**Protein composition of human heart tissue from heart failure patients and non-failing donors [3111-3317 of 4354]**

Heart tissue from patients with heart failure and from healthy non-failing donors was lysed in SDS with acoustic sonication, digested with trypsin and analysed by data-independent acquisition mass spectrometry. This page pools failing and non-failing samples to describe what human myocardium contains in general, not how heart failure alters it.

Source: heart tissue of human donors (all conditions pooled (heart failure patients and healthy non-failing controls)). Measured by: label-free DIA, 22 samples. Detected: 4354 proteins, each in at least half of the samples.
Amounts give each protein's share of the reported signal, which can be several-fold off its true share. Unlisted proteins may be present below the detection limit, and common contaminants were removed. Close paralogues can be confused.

* C4BPB [7.3 ppm, found in 11 of 22]
* RAB4B [7.3 ppm]
* NOP56 [7.3 ppm]
* RANBP2 [7.3 ppm]
* SF3B1 [7.3 ppm]
* GHDC [7.3 ppm, found in 21 of 22]
* NECTIN2 [7.3 ppm, found in 21 of 22]
* TK2 [7.3 ppm]
* PIK3R1 [7.3 ppm]
* ROCK2 [7.3 ppm]
* EIPR1 [7.3 ppm, found in 21 of 22]
* S100A16 [7.3 ppm]
* CLASP2 [7.3 ppm]
* GLRX5 [7.2 ppm]
* HCFC1 [7.2 ppm]
* FASTKD1 [7.2 ppm]
* DLG1 [7.2 ppm]
* SMARCB1 [7.2 ppm]
* WDR44 [7.2 ppm]
* FSTL1 [7.2 ppm]
* HDDC3 [7.2 ppm]
* KLC4 [7.2 ppm]
* MYCBP2 [7.2 ppm]
* UBA2 [7.2 ppm]
* GLB1 [7.2 ppm]
* TOP2B [7.2 ppm]
* PLRG1 [7.2 ppm]
* UGDH [7.2 ppm]
* AP1G1 [7.2 ppm]
* MPP1 [7.2 ppm]
* MOCS1 [7.2 ppm]
* NUDCD2 [7.2 ppm]
* GEMIN5 [7.2 ppm]
* GPHN [7.2 ppm]
* DYNC1I1 [7.2 ppm]
* PSME4 [7.1 ppm]
* PEBP4 [7.1 ppm]
* COLGALT1 [7.1 ppm]
* ATG3 [7.1 ppm]
* FNTA [7.1 ppm]
* PSMD5 [7.1 ppm]
* PLEKHA2 [7.1 ppm]
* STX18 [7.1 ppm, found in 21 of 22]
* GUSB [7.1 ppm]
* PTPN1 [7.1 ppm]
* HLA-F [7.1 ppm]
* PRCP [7.1 ppm]
* ZFYVE21 [7.1 ppm]
* ELP3 [7.1 ppm]
* MNDA [7.1 ppm]
* MAGED2 [7.1 ppm]
* GTF2I [7.1 ppm]
* LIN7A [7.1 ppm]
* NMNAT3 [7.1 ppm]
* PIP4K2A [7.1 ppm]
* AGPAT5 [7.1 ppm]
* DNASE2 [7.1 ppm]
* AKAP8L [7.1 ppm, found in 20 of 22]
* APOBEC3C [7.1 ppm]
* GAS6 [7.1 ppm]
* GFPT1 [7 ppm]
* RAB3GAP1 [7 ppm]
* NHERF1 [7 ppm]
* DRG1 [7 ppm]
* FAM3C [7 ppm]
* IGKV1-17 [7 ppm]
* PPP2R5E [7 ppm]
* CCDC9B [7 ppm]
* ARMC10 [7 ppm]
* RPA2 [7 ppm]
* NUP98 [7 ppm]
* DPP4 [7 ppm]
* MYO1D [7 ppm]
* MIB2 [7 ppm]
* CDK16 [7 ppm]
* KPNA4 [7 ppm]
* RNF123 [7 ppm]
* EXOC3 [7 ppm]
* COL28A1 [6.9 ppm, found in 20 of 22]
* NQO1 [6.9 ppm, found in 21 of 22]
* NUDT14 [6.9 ppm, found in 20 of 22]
* SMARCA5 [6.9 ppm]
* COMMD1 [6.9 ppm]
* CDH1 [6.9 ppm]
* SEC13 [6.9 ppm]
* SEC23IP [6.9 ppm]
* ZNF22 [6.9 ppm, found in 21 of 22]
* FRMD5 [6.9 ppm]
* MYH7B [6.9 ppm]
* IFI16 [6.9 ppm]
* BCR [6.9 ppm]
* BABAM1 [6.9 ppm]
* COPG2 [6.9 ppm]
* NMNAT1 [6.9 ppm]
* PEF1 [6.9 ppm]
* CHST14 [6.9 ppm]
* NDUFA4L2 [6.9 ppm]
* LRRC10 [6.9 ppm, found in 21 of 22]
* TGFB1I1 [6.9 ppm]
* LZIC [6.9 ppm]
* PDZD11 [6.9 ppm]
* COPZ1 [6.8 ppm]
* RELA [6.8 ppm]
* EMC10 [6.8 ppm]
* PLEKHF2 [6.8 ppm, found in 20 of 22]
* CCDC50 [6.8 ppm]
* CPEB4 [6.8 ppm]
* NCDN [6.8 ppm, found in 21 of 22]
* ALG11 [6.8 ppm]
* RBMXL1 [6.8 ppm]
* API5 [6.8 ppm]
* ADO [6.8 ppm]
* SART3 [6.8 ppm]
* HNRNPA0 [6.8 ppm]
* NUP37 [6.8 ppm]
* TCERG1 [6.8 ppm]
* DCAF7 [6.8 ppm]
* EGFLAM [6.8 ppm]
* DCLK2 [6.7 ppm]
* TFB2M [6.7 ppm]
* HBS1L [6.7 ppm]
* RASIP1 [6.7 ppm]
* SULF1 [6.7 ppm, found in 20 of 22]
* UBLCP1 [6.7 ppm]
* MFSD10 [6.7 ppm]
* SMAP [6.7 ppm, found in 21 of 22]
* PON2 [6.7 ppm]
* NCLN [6.7 ppm]
* ARL6IP1 [6.7 ppm]
* PNPLA6 [6.7 ppm]
* MARK2 [6.7 ppm]
* NPNT [6.7 ppm]
* RNASE3 [6.7 ppm, found in 20 of 22]
* LBR [6.7 ppm, found in 21 of 22]
* NUDT16L1 [6.7 ppm]
* ACOT8 [6.7 ppm]
* ENPP4 [6.7 ppm]
* TPMT [6.7 ppm]
* PAWR [6.6 ppm]
* CASKIN2 [6.6 ppm, found in 20 of 22]
* SAP18 [6.6 ppm]
* UBXN6 [6.6 ppm]
* TP53RK [6.6 ppm]
* CLPP [6.6 ppm]
* TMEM263 [6.6 ppm]
* IMPA2 [6.6 ppm]
* PCOLCE2 [6.6 ppm]
* IVNS1ABP [6.6 ppm]
* VPS13C [6.6 ppm]
* ERC1 [6.6 ppm]
* GET1 [6.6 ppm, found in 20 of 22]
* DDX28 [6.6 ppm]
* SMC3 [6.6 ppm]
* LUC7L2 [6.6 ppm]
* BCL2L13 [6.6 ppm]
* PSPH [6.6 ppm, found in 21 of 22]
* FBXO3 [6.6 ppm]
* RPGRIP1L [6.6 ppm, found in 21 of 22]
* NUP62 [6.6 ppm, found in 20 of 22]
* MLF1 [6.6 ppm]
* SLC39A14 [6.6 ppm]
* TMED1 [6.6 ppm]
* CPN1 [6.6 ppm, found in 21 of 22]
* SNX18 [6.6 ppm]
* PFAS [6.6 ppm]
* SMARCC2 [6.5 ppm]
* PLEKHA7 [6.5 ppm, found in 21 of 22]
* MTMR9 [6.5 ppm]
* STX12 [6.5 ppm]
* ELMO2 [6.5 ppm]
* GALNT2 [6.5 ppm]
* LXN [6.5 ppm]
* AGPAT1 [6.5 ppm]
* CORO1A [6.5 ppm]
* RAB9B [6.5 ppm, found in 21 of 22]
* ATP1B2 [6.5 ppm]
* ANKMY2 [6.5 ppm]
* RMND1 [6.5 ppm]
* STRIP1 [6.5 ppm]
* GCLM [6.5 ppm]
* DDX3Y [6.5 ppm, found in 12 of 22]
* SERPINA6 [6.5 ppm]
* ALG1 [6.5 ppm, found in 18 of 22]
* MTNAP1 [6.4 ppm, found in 21 of 22]
* IGF2BP2 [6.4 ppm]
* ARHGAP17 [6.4 ppm]
* UACA [6.4 ppm]
* GGPS1 [6.4 ppm]
* DHX30 [6.4 ppm]
* WDFY1 [6.4 ppm]
* HMGB3 [6.4 ppm, found in 21 of 22]
* ANP32E [6.4 ppm]
* PGGT1B [6.4 ppm]
* FUCA1 [6.4 ppm]
* TBL2 [6.4 ppm]
* IGHV3-49 [6.4 ppm]
* HPCAL1 [6.4 ppm]
* CDK4 [6.4 ppm]
* GLYR1 [6.4 ppm]
* TBC1D24 [6.4 ppm]
* POMGNT1 [6.3 ppm]
* SEC24B [6.3 ppm]
* USP47 [6.3 ppm]
* RCC1L [6.3 ppm]
* TAPT1 [6.3 ppm]
* STAB1 [6.3 ppm]
* ALDH18A1 [6.3 ppm]